Protein OPG052 (OPG052), Vaccinia virus

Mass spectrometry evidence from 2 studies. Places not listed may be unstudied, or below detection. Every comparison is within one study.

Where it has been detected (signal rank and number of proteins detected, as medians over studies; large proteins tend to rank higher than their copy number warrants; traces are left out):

* HFFF-TERT fibroblasts (Homo sapiens with Vaccinia virus): rank 560 of 7200 (1 study)

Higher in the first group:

* vaccinia virus 8 h vs 18 h mock, in human HFFF-TERT fibroblasts: 6.2x (n=3)
* vaccinia virus 12 h vs 18 h mock, in human HFFF-TERT fibroblasts: 13x (n=3)
* vaccinia virus 18 h vs 18 h mock, in human HFFF-TERT fibroblasts: 17x (n=3)
* vvDD-IL15 vaccinia virus infection vs mock, in human PANC-1 pancreatic carcinoma cells: 3.2x (n=4)
* vvDD-IL2 vaccinia virus infection vs mock, in human PANC-1 pancreatic carcinoma cells: 3.1x (n=4)

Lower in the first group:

* MG132 (from 2 h after infection) vs no MG132, in vaccinia virus infection at 12 h, in human HFFF-TERT fibroblasts: 4.2x (n=3)

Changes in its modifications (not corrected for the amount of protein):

* T24 phosphorylation (P24360): vvDD-IL2 vaccinia virus infection vs mock, in human PANC-1 pancreatic carcinoma cells: 4.8x higher (n=4)